Title: Leucine-rich repeat-containing protein 23 (LRRC23) in Homo sapiens

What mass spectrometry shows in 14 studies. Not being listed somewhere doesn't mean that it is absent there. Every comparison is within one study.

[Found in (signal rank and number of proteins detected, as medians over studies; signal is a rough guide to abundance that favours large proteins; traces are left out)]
  sperm; no. 1100 of 3300 (8 studies, middle half 1000 to 1300)
  nasal epithelium ALI culture (Homo sapiens with Severe acute respiratory syndrome coronavirus 2); no. 1900 of 4300 (1 study)
  nasal epithelium ALI culture; no. 1900 of 4300 (1 study)
  testis; no. 2300 of 5700 (1 study)
  bronchoalveolar lavage fluid; no. 2300 of 4600 (1 study)

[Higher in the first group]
  IFN-γ (48 h) vs no IFN-γ, both with negative control siRNA [human NCI-H1944 lung adenocarcinoma cells]: 1.5x (n=3)

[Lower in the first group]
  large cell carcinoma vs adenocarcinoma [early-stage non-small cell lung cancer tumours]: 1.6x (n=22)

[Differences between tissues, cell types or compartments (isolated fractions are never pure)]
  FOXJ1-positive vs FOXJ1-negative epithelium [laser-microdissected epithelial cells from human fallopian tube lesions and high-grade serous carcinoma]: 2.8x higher (n=25)